## RPL9B – Large ribosomal subunit protein uL6z/uL6y in Arabidopsis thaliana [P49209]

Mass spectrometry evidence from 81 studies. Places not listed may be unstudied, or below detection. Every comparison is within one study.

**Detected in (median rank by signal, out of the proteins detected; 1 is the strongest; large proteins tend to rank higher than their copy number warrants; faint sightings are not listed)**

* mature pollen | rank 8 of 3700 (1 study)
* embryo | rank 18 of 1900 (1 study)
* cultured cells | rank 38 of 3500 (3 studies, 11 to 88)
* root | rank 100 of 5700 (6 studies, 14 to 190)
* seed | rank 110 of 4600 (2 studies, 100 to 120)
* shoot | rank 110 of 4400 (5 studies, 94 to 350)
* whole plant | rank 110 of 4600 (5 studies, 58 to 540)
* dry seed | rank 89 of 2800 (1 study)
* cell suspension culture | rank 140 of 4800 (1 study)
* rosette | rank 120 of 2500 (5 studies, 80 to 190)
* seedling | rank 160 of 3800 (20 studies, middle half 120 to 230)
* leaf trichomes | rank 150 of 940 (1 study)
* leaf epidermis (Arabidopsis thaliana with Fusarium graminearum) | rank 300 of 3600 (1 study)
* leaf | rank 240 of 2100 (17 studies, middle half 200 to 320)
* leaf epidermis | rank 330 of 3700 (1 study)
* seedling (Arabidopsis thaliana with Actinacidiphila bryophytorum) | rank 320 of 2400 (1 study)
* seedling (Arabidopsis thaliana with Actinacidiphila cocklensis) | rank 360 of 2400 (1 study)

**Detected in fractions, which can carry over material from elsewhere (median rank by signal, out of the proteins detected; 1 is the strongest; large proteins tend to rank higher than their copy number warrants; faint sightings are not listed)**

* seed, monosomes | rank 9 of 6300 (1 study)
* cell suspension culture, soluble fraction | rank 28 of 6000 (1 study)
* inflorescence, nuclei-enriched extract | rank 47 of 3200 (1 study)
* cultured cells, clathrin-coated vesicles | rank 81 of 3400 (1 study)
* leaf, membranes | rank 74 of 2600 (1 study)
* seed, polysomes | rank 110 of 5300 (1 study)
* root, plasma membrane | rank 130 of 4800 (1 study)
* leaf, cell wall | rank 110 of 2300 (1 study)
* leaf, Golgi apparatus | rank 68 of 730 (1 study)
* leaf, thylakoid membranes | rank 180 of 2000 (1 study)
* chloroplasts | rank 250 of 3700 (1 study)
* leaf nuclei, nuclear extract | rank 220 of 1600 (1 study)
* pollen, mitochondria | rank 180 of 880 (1 study)
* hypocotyl, membranes | rank 220 of 910 (1 study)
* leaf, ammonium sulfate fraction | rank 280 of 1300 (1 study)
* cotyledon, soluble fraction | rank 390 of 1800 (1 study)
* shoot, thylakoids | rank 550 of 2600 (1 study)

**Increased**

* Arabidopsis thaliana suspension cell cultures | phosphate vs phosphate-starved | 1.7x (n=4)
* Arabidopsis thaliana suspension cell cultures | phosphite vs phosphate-starved | 1.6x (n=4)
* shoots of Arabidopsis thaliana seedlings | 48 h phosphate resupply vs continued phosphate starvation | 1.7x (n=4)

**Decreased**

* seeds of Arabidopsis thaliana Col-0 | 6 h after imbibition vs dry seeds | 1.7x (n=3)
* seeds of Arabidopsis thaliana accession Cvi-0 vs seeds of Arabidopsis thaliana accession Col-0 | Cvi-0 vs Col-0, imbibed seeds, polysomal fraction | 1.8x (n=3)

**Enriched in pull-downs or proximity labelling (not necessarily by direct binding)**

* anti-GFP immunoprecipitates from nuclei of inflorescence meristems of Arabidopsis thaliana 35S:AP1-GR ap1 cal plants | FUL-GFP pull-down vs control anti-GFP IP without FUL-GFP | quantified only in IM FUL-GFP IP (n=2)
* anti-GFP pull-downs from leaves of adult Arabidopsis thaliana plants inoculated with Pseudomonas syringae pv. tomato DC3000 (HopZ1a) | YFP-RH3 pull-down vs untransformed control, Pst DC3000 (HopZ1a) inoculated | 3.6x (n=3)
* anti-GFP immunoprecipitates from nuclei of stage 12-16 pistils of Arabidopsis thaliana | FUL-GFP pull-down vs control anti-GFP IP without FUL-GFP | quantified only in Pistil FUL-GFP IP (n=3)
* anti-GFP pull-downs from Arabidopsis thaliana root cultures expressing SCE1-mVenus | SCE1-mVenus pull-down vs VAM3-mVenus and SHR-mVenus negative-control pull-downs | 9.3x (n=3)
* anti-GFP pull-downs from 4-day-old Arabidopsis thaliana seedlings | TPLATE-SWM-GFP pull-down vs Col-0 control | 2.7x (n=3)